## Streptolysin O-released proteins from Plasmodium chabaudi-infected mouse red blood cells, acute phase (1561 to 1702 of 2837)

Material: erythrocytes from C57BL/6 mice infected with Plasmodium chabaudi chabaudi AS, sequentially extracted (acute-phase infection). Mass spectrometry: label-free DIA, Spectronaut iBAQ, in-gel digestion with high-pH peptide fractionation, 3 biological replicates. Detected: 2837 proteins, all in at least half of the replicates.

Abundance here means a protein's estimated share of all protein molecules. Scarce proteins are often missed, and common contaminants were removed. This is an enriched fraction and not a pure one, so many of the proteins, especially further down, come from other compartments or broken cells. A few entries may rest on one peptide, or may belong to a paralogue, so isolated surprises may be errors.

{"Gene": "Pgm3", "Description": "Phosphoacetylglucosamine mutase", "Matched species": "Mus musculus", "Amount (ppm)": 10, "Seen in": "3/3"}
{"Gene": "Slc25a42", "Description": "Mitochondrial coenzyme A transporter SLC25A42", "Matched species": "Mus musculus", "Amount (ppm)": 10, "Seen in": "2/3"}
{"Gene": "Nedd4", "Description": "E3 ubiquitin-protein ligase NEDD4", "Matched species": "Mus musculus", "Amount (ppm)": 10, "Seen in": "3/3"}
{"Gene": "Sec11c", "Description": "Signal peptidase complex catalytic subunit SEC11C", "Matched species": "Mus musculus", "Amount (ppm)": 10, "Seen in": "3/3"}
{"Gene": "Snx12", "Description": "Sorting nexin-12", "Matched species": "Mus musculus", "Amount (ppm)": 10, "Seen in": "2/3"}
{"Gene": "Ap1s1", "Description": "AP-1 complex subunit sigma-1A", "Matched species": "Mus musculus", "Amount (ppm)": 10, "Seen in": "3/3"}
{"Gene": "Crot", "Description": "Peroxisomal carnitine O-octanoyltransferase", "Matched species": "Mus musculus", "Amount (ppm)": 10, "Seen in": "3/3"}
{"Gene": "Col1a2", "Description": "Collagen alpha-2(I) chain", "Matched species": "Mus musculus", "Amount (ppm)": 10, "Seen in": "2/3"}
{"Gene": "Scamp3", "Description": "Secretory carrier-associated membrane protein 3", "Matched species": "Mus musculus", "Amount (ppm)": 10, "Seen in": "3/3"}
{"Gene": "Acad10", "Description": "Acyl-CoA dehydrogenase family member 10", "Matched species": "Mus musculus", "Amount (ppm)": 9.9, "Seen in": "2/3"}
{"Gene": "Eif2b2", "Description": "Translation initiation factor eIF2B subunit beta", "Matched species": "Mus musculus", "Amount (ppm)": 9.9, "Seen in": "3/3"}
{"Gene": "PCHAS_0408100", "Description": "dual specificity protein phosphatase, putative", "Matched species": "Plasmodium chabaudi", "Amount (ppm)": 9.9, "Seen in": "3/3"}
{"Gene": "PCHAS_1001300", "Description": "fam-a protein", "Matched species": "Plasmodium chabaudi", "Amount (ppm)": 9.9, "Seen in": "3/3"}
{"Gene": "PCHAS_1443700", "Description": "parasitophorous vacuolar protein 2, putative", "Matched species": "Plasmodium chabaudi", "Amount (ppm)": 9.9, "Seen in": "3/3"}
{"Gene": "PCHAS_1351400", "Description": "Qa-SNARE protein, putative", "Matched species": "Plasmodium chabaudi", "Amount (ppm)": 9.9, "Seen in": "3/3"}
{"Gene": "PCHAS_1417300", "Description": "U4/U6.U5 tri-snRNP-associated protein 2, putative", "Matched species": "Plasmodium chabaudi", "Amount (ppm)": 9.9, "Seen in": "3/3"}
{"Gene": "PCHAS_1142500", "Description": "U1 small nuclear ribonucleoprotein 70 kDa homolog, putative", "Matched species": "Plasmodium chabaudi", "Amount (ppm)": 9.9, "Seen in": "3/3"}
{"Gene": "PCHAS_0306600", "Description": "merozoite surface protein 4/5, putative", "Matched species": "Plasmodium chabaudi", "Amount (ppm)": 9.8, "Seen in": "2/3"}
{"Gene": "Dpm1", "Description": "Dolichol-phosphate mannosyltransferase subunit 1", "Matched species": "Mus musculus", "Amount (ppm)": 9.8, "Seen in": "2/3"}
{"Gene": "Hras", "Description": "GTPase HRas", "Matched species": "Mus musculus", "Amount (ppm)": 9.8, "Seen in": "3/3"}
{"Gene": "PCHAS_0916000", "Description": "protein transport protein SEC16, putative", "Matched species": "Plasmodium chabaudi", "Amount (ppm)": 9.8, "Seen in": "3/3"}
{"Gene": "Tsc22d4", "Description": "TSC22 domain family protein 4", "Matched species": "Mus musculus", "Amount (ppm)": 9.8, "Seen in": "3/3"}
{"Gene": "Bcl2l13", "Description": "Bcl-2-like protein 13", "Matched species": "Mus musculus", "Amount (ppm)": 9.8, "Seen in": "3/3"}
{"Gene": "Suclg1", "Description": "Succinate--CoA ligase [ADP/GDP-forming] subunit alpha, mitochondrial", "Matched species": "Mus musculus", "Amount (ppm)": 9.8, "Seen in": "3/3"}
{"Gene": "Tbcd", "Description": "Tubulin-specific chaperone D", "Matched species": "Mus musculus", "Amount (ppm)": 9.8, "Seen in": "3/3"}
{"Gene": "Ptpn7", "Description": "Tyrosine-protein phosphatase non-receptor type 7", "Matched species": "Mus musculus", "Amount (ppm)": 9.7, "Seen in": "3/3"}
{"Gene": "PCHAS_0925600", "Description": "fam-d protein", "Matched species": "Plasmodium chabaudi", "Amount (ppm)": 9.7, "Seen in": "3/3"}
{"Gene": "Lgals9", "Description": "Galectin-9", "Matched species": "Mus musculus", "Amount (ppm)": 9.7, "Seen in": "3/3"}
{"Gene": "Btf3", "Description": "Transcription factor BTF3", "Matched species": "Mus musculus", "Amount (ppm)": 9.7, "Seen in": "3/3"}
{"Gene": "PCHAS_0927300", "Description": "rRNA (cytosine-C(5))-methyltransferase, putative", "Matched species": "Plasmodium chabaudi", "Amount (ppm)": 9.6, "Seen in": "3/3"}
{"Gene": "PCHAS_0503300", "Description": "eukaryotic translation initiation factor subunit eIF2A, putative", "Matched species": "Plasmodium chabaudi", "Amount (ppm)": 9.6, "Seen in": "3/3"}
{"Gene": "PCHAS_1020900", "Description": "serine/threonine protein phosphatase 7, putative", "Matched species": "Plasmodium chabaudi", "Amount (ppm)": 9.6, "Seen in": "3/3"}
{"Gene": "PCHAS_0822100", "Description": "U4/U6 snRNA-associated-splicing factor, putative", "Matched species": "Plasmodium chabaudi", "Amount (ppm)": 9.6, "Seen in": "3/3"}
{"Gene": "PCHAS_0113500", "Description": "fam-a protein", "Matched species": "Plasmodium chabaudi", "Amount (ppm)": 9.5, "Seen in": "2/3"}
{"Gene": "PCHAS_1427700", "Description": "conserved protein, unknown function", "Matched species": "Plasmodium chabaudi", "Amount (ppm)": 9.5, "Seen in": "3/3"}
{"Gene": "PCHAS_0901000", "Description": "actin-like protein, putative", "Matched species": "Plasmodium chabaudi", "Amount (ppm)": 9.5, "Seen in": "3/3"}
{"Gene": "PCHAS_1454100", "Description": "conserved Plasmodium protein, unknown function", "Matched species": "Plasmodium chabaudi", "Amount (ppm)": 9.5, "Seen in": "3/3"}
{"Gene": "Eif2b1", "Description": "Translation initiation factor eIF2B subunit alpha", "Matched species": "Mus musculus", "Amount (ppm)": 9.5, "Seen in": "3/3"}
{"Gene": "Gsdma", "Description": "Gasdermin-A", "Matched species": "Mus musculus", "Amount (ppm)": 9.5, "Seen in": "2/3"}
{"Gene": "Prkaca", "Description": "cAMP-dependent protein kinase catalytic subunit alpha", "Matched species": "Mus musculus", "Amount (ppm)": 9.5, "Seen in": "3/3"}
{"Gene": "Dnm1l", "Description": "Dynamin-1-like protein", "Matched species": "Mus musculus", "Amount (ppm)": 9.4, "Seen in": "3/3"}
{"Gene": "Sugt1", "Description": "Protein SGT1 homolog", "Matched species": "Mus musculus", "Amount (ppm)": 9.4, "Seen in": "3/3"}
{"Gene": "Ppcs", "Description": "Phosphopantothenate--cysteine ligase", "Matched species": "Mus musculus", "Amount (ppm)": 9.4, "Seen in": "3/3"}
{"Gene": "Ogfr", "Description": "Opioid growth factor receptor", "Matched species": "Mus musculus", "Amount (ppm)": 9.3, "Seen in": "2/3"}
{"Gene": "PCHAS_0802400", "Description": "phosphoinositide-binding protein, putative", "Matched species": "Plasmodium chabaudi", "Amount (ppm)": 9.3, "Seen in": "3/3"}
{"Gene": "PCHAS_0808720", "Description": "tubulin-specific chaperone, putative", "Matched species": "Plasmodium chabaudi", "Amount (ppm)": 9.3, "Seen in": "3/3"}
{"Gene": "Mrpl22", "Description": "Large ribosomal subunit protein uL22m", "Matched species": "Mus musculus", "Amount (ppm)": 9.3, "Seen in": "2/3"}
{"Gene": "PCHAS_0707000", "Description": "DnaJ protein, putative", "Matched species": "Plasmodium chabaudi", "Amount (ppm)": 9.3, "Seen in": "2/3"}
{"Gene": "Denr", "Description": "Density-regulated protein", "Matched species": "Mus musculus", "Amount (ppm)": 9.3, "Seen in": "2/3"}
{"Gene": "PCHAS_0109800", "Description": "transcription elongation factor SPT5, putative", "Matched species": "Plasmodium chabaudi", "Amount (ppm)": 9.2, "Seen in": "3/3"}
{"Gene": "Hddc2", "Description": "5'-deoxynucleotidase HDDC2", "Matched species": "Mus musculus", "Amount (ppm)": 9.2, "Seen in": "2/3"}
{"Gene": "Eci1", "Description": "Enoyl-CoA delta isomerase 1, mitochondrial", "Matched species": "Mus musculus", "Amount (ppm)": 9.2, "Seen in": "3/3"}
{"Gene": "PCHAS_0825900", "Description": "splicing factor 3A subunit 3, putative", "Matched species": "Plasmodium chabaudi", "Amount (ppm)": 9.1, "Seen in": "3/3"}
{"Gene": "Arih1", "Description": "E3 ubiquitin-protein ligase ARIH1", "Matched species": "Mus musculus", "Amount (ppm)": 9.1, "Seen in": "3/3"}
{"Gene": "PCHAS_1224800", "Description": "DnaJ protein, putative", "Matched species": "Plasmodium chabaudi", "Amount (ppm)": 9.1, "Seen in": "3/3"}
{"Gene": "PCHAS_1222800", "Description": "regulator of chromosome condensation, putative", "Matched species": "Plasmodium chabaudi", "Amount (ppm)": 9.1, "Seen in": "3/3"}
{"Gene": "Ddx1", "Description": "ATP-dependent RNA helicase DDX1", "Matched species": "Mus musculus", "Amount (ppm)": 9.1, "Seen in": "3/3"}
{"Gene": "Ncaph", "Description": "Condensin complex subunit 2", "Matched species": "Mus musculus", "Amount (ppm)": 9, "Seen in": "3/3"}
{"Gene": "Wdr37", "Description": "WD repeat-containing protein 37", "Matched species": "Mus musculus", "Amount (ppm)": 9, "Seen in": "2/3"}
{"Gene": "Arcn1", "Description": "Coatomer subunit delta", "Matched species": "Mus musculus", "Amount (ppm)": 9, "Seen in": "3/3"}
{"Gene": "PCHAS_1457600", "Description": "tetratricopeptide repeat protein, putative", "Matched species": "Plasmodium chabaudi", "Amount (ppm)": 9, "Seen in": "3/3"}
{"Gene": "Nt5c2", "Description": "Cytosolic purine 5'-nucleotidase", "Matched species": "Mus musculus", "Amount (ppm)": 9, "Seen in": "2/3"}
{"Gene": "PCHAS_0805200", "Description": "E3 ubiquitin-protein ligase, putative", "Matched species": "Plasmodium chabaudi", "Amount (ppm)": 9, "Seen in": "3/3"}
{"Gene": "Fnta", "Description": "Protein farnesyltransferase/geranylgeranyltransferase type-1 subunit alpha", "Matched species": "Mus musculus", "Amount (ppm)": 9, "Seen in": "2/3"}
{"Gene": "Rgs10", "Description": "Regulator of G-protein signaling 10", "Matched species": "Mus musculus", "Amount (ppm)": 9, "Seen in": "2/3"}
{"Gene": "PCHAS_1202800", "Description": "MKT1 domain-containing protein, putative", "Matched species": "Plasmodium chabaudi", "Amount (ppm)": 9, "Seen in": "3/3"}
{"Gene": "Cox5b", "Description": "Cytochrome c oxidase subunit 5B, mitochondrial", "Matched species": "Mus musculus", "Amount (ppm)": 9, "Seen in": "2/3"}
{"Gene": "PCHAS_1420100", "Description": "golgi protein 1, putative", "Matched species": "Plasmodium chabaudi", "Amount (ppm)": 8.9, "Seen in": "3/3"}
{"Gene": "PCHAS_0602400", "Description": "GPN-loop GTPase, putative", "Matched species": "Plasmodium chabaudi", "Amount (ppm)": 8.9, "Seen in": "3/3"}
{"Gene": "PCHAS_1219200", "Description": "protein phosphatase inhibitor 2, putative", "Matched species": "Plasmodium chabaudi", "Amount (ppm)": 8.9, "Seen in": "3/3"}
{"Gene": "PCHAS_0317400", "Description": "patatin-like phospholipase, putative", "Matched species": "Plasmodium chabaudi", "Amount (ppm)": 8.9, "Seen in": "3/3"}
{"Gene": "PCHAS_1010000", "Description": "ataxin-2 like protein, putative", "Matched species": "Plasmodium chabaudi", "Amount (ppm)": 8.9, "Seen in": "3/3"}
{"Gene": "PCHAS_1124300", "Description": "conserved Plasmodium protein, unknown function", "Matched species": "Plasmodium chabaudi", "Amount (ppm)": 8.9, "Seen in": "3/3"}
{"Gene": "Dnajc3", "Description": "DnaJ homolog subfamily C member 3", "Matched species": "Mus musculus", "Amount (ppm)": 8.8, "Seen in": "2/3"}
{"Gene": "Sar1b", "Description": "Small COPII coat GTPase SAR1B", "Matched species": "Mus musculus", "Amount (ppm)": 8.8, "Seen in": "3/3"}
{"Gene": "PCHAS_1341700", "Description": "splicing factor 1, putative", "Matched species": "Plasmodium chabaudi", "Amount (ppm)": 8.8, "Seen in": "3/3"}
{"Gene": "Tars2", "Description": "Threonine--tRNA ligase, mitochondrial", "Matched species": "Mus musculus", "Amount (ppm)": 8.7, "Seen in": "2/3"}
{"Gene": "PCHAS_0802200", "Description": "methyltransferase, putative", "Matched species": "Plasmodium chabaudi", "Amount (ppm)": 8.7, "Seen in": "3/3"}
{"Gene": "PCHAS_0920900", "Description": "ribosome biogenesis regulatory protein, putative", "Matched species": "Plasmodium chabaudi", "Amount (ppm)": 8.7, "Seen in": "3/3"}
{"Gene": "Tmod3", "Description": "Tropomodulin-3", "Matched species": "Mus musculus", "Amount (ppm)": 8.7, "Seen in": "3/3"}
{"Gene": "PCHAS_0517900", "Description": "Sec1 family protein, putative", "Matched species": "Plasmodium chabaudi", "Amount (ppm)": 8.7, "Seen in": "3/3"}
{"Gene": "PCHAS_1007600", "Description": "U4/U6 small nuclear ribonucleoprotein PRP31, putative", "Matched species": "Plasmodium chabaudi", "Amount (ppm)": 8.6, "Seen in": "3/3"}
{"Gene": "Vps26a", "Description": "Vacuolar protein sorting-associated protein 26A", "Matched species": "Mus musculus", "Amount (ppm)": 8.6, "Seen in": "3/3"}
{"Gene": "PCHAS_1459800", "Description": "RNA polymerase II transcription factor B subunit 2, putative", "Matched species": "Plasmodium chabaudi", "Amount (ppm)": 8.6, "Seen in": "3/3"}
{"Gene": "PCHAS_0618200", "Description": "conserved protein, unknown function", "Matched species": "Plasmodium chabaudi", "Amount (ppm)": 8.6, "Seen in": "3/3"}
{"Gene": "PCHAS_1432700", "Description": "thioredoxin peroxidase 2, putative", "Matched species": "Plasmodium chabaudi", "Amount (ppm)": 8.6, "Seen in": "3/3"}
{"Gene": "PCHAS_1315100", "Description": "U3 small nucleolar RNA-associated protein 12, putative", "Matched species": "Plasmodium chabaudi", "Amount (ppm)": 8.6, "Seen in": "3/3"}
{"Gene": "PCHAS_0925400", "Description": "fam-d protein", "Matched species": "Plasmodium chabaudi", "Amount (ppm)": 8.5, "Seen in": "3/3"}
{"Gene": "Hnrnph2", "Description": "Heterogeneous nuclear ribonucleoprotein H2", "Matched species": "Mus musculus", "Amount (ppm)": 8.5, "Seen in": "3/3"}
{"Gene": "Dusp3", "Description": "Dual specificity protein phosphatase 3", "Matched species": "Mus musculus", "Amount (ppm)": 8.5, "Seen in": "3/3"}
{"Gene": "Eif5b", "Description": "Eukaryotic translation initiation factor 5B", "Matched species": "Mus musculus", "Amount (ppm)": 8.5, "Seen in": "3/3"}
{"Gene": "Pdcd10", "Description": "Programmed cell death protein 10", "Matched species": "Mus musculus", "Amount (ppm)": 8.5, "Seen in": "2/3"}
{"Gene": "Twf1", "Description": "Twinfilin-1", "Matched species": "Mus musculus", "Amount (ppm)": 8.4, "Seen in": "3/3"}
{"Gene": "PCHAS_1238600", "Description": "DnaJ protein, putative", "Matched species": "Plasmodium chabaudi", "Amount (ppm)": 8.4, "Seen in": "3/3"}
{"Gene": "Lactb2", "Description": "Endoribonuclease LACTB2", "Matched species": "Mus musculus", "Amount (ppm)": 8.3, "Seen in": "2/3"}
{"Gene": "PCHAS_0213700", "Description": "fam-a protein", "Matched species": "Plasmodium chabaudi", "Amount (ppm)": 8.3, "Seen in": "2/3"}
{"Gene": "Hnrnpc", "Description": "Heterogeneous nuclear ribonucleoproteins C1/C2", "Matched species": "Mus musculus", "Amount (ppm)": 8.2, "Seen in": "3/3"}
{"Gene": "PCHAS_0514700", "Description": "tRNA N6-adenosine threonylcarbamoyltransferase, putative", "Matched species": "Plasmodium chabaudi", "Amount (ppm)": 8.2, "Seen in": "3/3"}
{"Gene": "PCHAS_1454300", "Description": "hydrolase, putative", "Matched species": "Plasmodium chabaudi", "Amount (ppm)": 8.2, "Seen in": "3/3"}
{"Gene": "PCHAS_0308400", "Description": "patatin-like phospholipase 1, putative", "Matched species": "Plasmodium chabaudi", "Amount (ppm)": 8.2, "Seen in": "3/3"}
{"Gene": "Gmds", "Description": "GDP-mannose 4,6 dehydratase", "Matched species": "Mus musculus", "Amount (ppm)": 8.2, "Seen in": "2/3"}
{"Gene": "PCHAS_0101600", "Description": "ATP-dependent RNA helicase MTR4, putative", "Matched species": "Plasmodium chabaudi", "Amount (ppm)": 8.2, "Seen in": "3/3"}
{"Gene": "Tnpo3", "Description": "Transportin-3", "Matched species": "Mus musculus", "Amount (ppm)": 8.2, "Seen in": "3/3"}
{"Gene": "Nudt2", "Description": "Bis(5'-nucleosyl)-tetraphosphatase [asymmetrical]", "Matched species": "Mus musculus", "Amount (ppm)": 8.1, "Seen in": "3/3"}
{"Gene": "PCHAS_1439200", "Description": "conserved Plasmodium protein, unknown function", "Matched species": "Plasmodium chabaudi", "Amount (ppm)": 8.1, "Seen in": "3/3"}
{"Gene": "Tpd52l2", "Description": "Tumor protein D54", "Matched species": "Mus musculus", "Amount (ppm)": 8.1, "Seen in": "3/3"}
{"Gene": "PCHAS_0720300", "Description": "conserved protein, unknown function", "Matched species": "Plasmodium chabaudi", "Amount (ppm)": 8.1, "Seen in": "3/3"}
{"Gene": "Nudt3", "Description": "Diphosphoinositol polyphosphate phosphohydrolase 1", "Matched species": "Mus musculus", "Amount (ppm)": 8.1, "Seen in": "3/3"}
{"Gene": "Nutf2", "Description": "Nuclear transport factor 2", "Matched species": "Mus musculus", "Amount (ppm)": 8.1, "Seen in": "2/3"}
{"Gene": "PCHAS_0706900", "Description": "DNA-directed RNA polymerases I and III subunit RPAC1, putative", "Matched species": "Plasmodium chabaudi", "Amount (ppm)": 8.1, "Seen in": "3/3"}
{"Gene": "PCHAS_0920200", "Description": "BEACH domain-containing protein, putative", "Matched species": "Plasmodium chabaudi", "Amount (ppm)": 8, "Seen in": "3/3"}
{"Gene": "PCHAS_0623100", "Description": "RNA-binding protein, putative", "Matched species": "Plasmodium chabaudi", "Amount (ppm)": 8, "Seen in": "3/3"}
{"Gene": "PCHAS_1360900", "Description": "CDT1-like protein, putative", "Matched species": "Plasmodium chabaudi", "Amount (ppm)": 8, "Seen in": "3/3"}
{"Gene": "Lzic", "Description": "Protein LZIC", "Matched species": "Mus musculus", "Amount (ppm)": 8, "Seen in": "2/3"}
{"Gene": "PCHAS_1302500", "Description": "fam-a protein", "Matched species": "Plasmodium chabaudi", "Amount (ppm)": 8, "Seen in": "3/3"}
{"Gene": "Cdk2", "Description": "Cyclin-dependent kinase 2", "Matched species": "Mus musculus", "Amount (ppm)": 8, "Seen in": "2/3"}
{"Gene": "PCHAS_1465800", "Description": "translation initiation factor eIF-2B subunit beta, putative", "Matched species": "Plasmodium chabaudi", "Amount (ppm)": 8, "Seen in": "3/3"}
{"Gene": "PCHAS_1020100", "Description": "enoyl-CoA hydratase, putative", "Matched species": "Plasmodium chabaudi", "Amount (ppm)": 8, "Seen in": "2/3"}
{"Gene": "Gnpda2", "Description": "Glucosamine-6-phosphate deaminase 2", "Matched species": "Mus musculus", "Amount (ppm)": 7.9, "Seen in": "2/3"}
{"Gene": "Lamp2", "Description": "Lysosome-associated membrane glycoprotein 2", "Matched species": "Mus musculus", "Amount (ppm)": 7.9, "Seen in": "3/3"}
{"Gene": "PCHAS_1465300", "Description": "osmiophilic body protein G377, putative", "Matched species": "Plasmodium chabaudi", "Amount (ppm)": 7.9, "Seen in": "3/3"}
{"Gene": "PCHAS_1314300", "Description": "conserved protein, unknown function", "Matched species": "Plasmodium chabaudi", "Amount (ppm)": 7.9, "Seen in": "3/3"}
{"Gene": "Cd226", "Description": "CD226 antigen", "Matched species": "Mus musculus", "Amount (ppm)": 7.8, "Seen in": "2/3"}
{"Gene": "Clu", "Description": "Clusterin", "Matched species": "Mus musculus", "Amount (ppm)": 7.8, "Seen in": "3/3"}
{"Gene": "Metap1", "Description": "Methionine aminopeptidase 1", "Matched species": "Mus musculus", "Amount (ppm)": 7.8, "Seen in": "3/3"}
{"Gene": "Tyw5", "Description": "tRNA wybutosine-synthesizing protein 5", "Matched species": "Mus musculus", "Amount (ppm)": 7.8, "Seen in": "2/3"}
{"Gene": "Gltp", "Description": "Glycolipid transfer protein", "Matched species": "Mus musculus", "Amount (ppm)": 7.8, "Seen in": "3/3"}
{"Gene": "Uap1", "Description": "UDP-N-acetylhexosamine pyrophosphorylase", "Matched species": "Mus musculus", "Amount (ppm)": 7.8, "Seen in": "3/3"}
{"Gene": "Prkcsh", "Description": "Glucosidase 2 subunit beta", "Matched species": "Mus musculus", "Amount (ppm)": 7.7, "Seen in": "3/3"}
{"Gene": "Chac2", "Description": "Putative glutathione-specific gamma-glutamylcyclotransferase 2", "Matched species": "Mus musculus", "Amount (ppm)": 7.7, "Seen in": "2/3"}
{"Gene": "PCHAS_1442100", "Description": "DNA-binding protein, putative", "Matched species": "Plasmodium chabaudi", "Amount (ppm)": 7.7, "Seen in": "3/3"}
{"Gene": "Htra2", "Description": "Serine protease HTRA2, mitochondrial", "Matched species": "Mus musculus", "Amount (ppm)": 7.7, "Seen in": "3/3"}
{"Gene": "PCHAS_0302800", "Description": "Plasmodium exported protein, unknown function", "Matched species": "Plasmodium chabaudi", "Amount (ppm)": 7.7, "Seen in": "3/3"}
{"Gene": "PCHAS_1328600", "Description": "splicing factor 3B subunit 2, putative", "Matched species": "Plasmodium chabaudi", "Amount (ppm)": 7.7, "Seen in": "3/3"}
{"Gene": "PCHAS_1345800", "Description": "WD repeat-containing protein, putative", "Matched species": "Plasmodium chabaudi", "Amount (ppm)": 7.6, "Seen in": "3/3"}
{"Gene": "Reep5", "Description": "Receptor expression-enhancing protein 5", "Matched species": "Mus musculus", "Amount (ppm)": 7.6, "Seen in": "2/3"}
{"Gene": "Kif5b", "Description": "Kinesin-1 heavy chain", "Matched species": "Mus musculus", "Amount (ppm)": 7.6, "Seen in": "3/3"}
{"Gene": "PCHAS_1228600", "Description": "periodic tryptophan protein 2, putative", "Matched species": "Plasmodium chabaudi", "Amount (ppm)": 7.5, "Seen in": "3/3"}
{"Gene": "PCHAS_1452400", "Description": "N6-adenosine-methyltransferase, putative", "Matched species": "Plasmodium chabaudi", "Amount (ppm)": 7.5, "Seen in": "3/3"}
{"Gene": "Dok1", "Description": "Docking protein 1", "Matched species": "Mus musculus", "Amount (ppm)": 7.5, "Seen in": "3/3"}
{"Gene": "PCHAS_0208300", "Description": "nucleoside transporter 4, putative", "Matched species": "Plasmodium chabaudi", "Amount (ppm)": 7.5, "Seen in": "3/3"}
{"Gene": "Lhpp", "Description": "Phospholysine phosphohistidine inorganic pyrophosphate phosphatase", "Matched species": "Mus musculus", "Amount (ppm)": 7.5, "Seen in": "2/3"}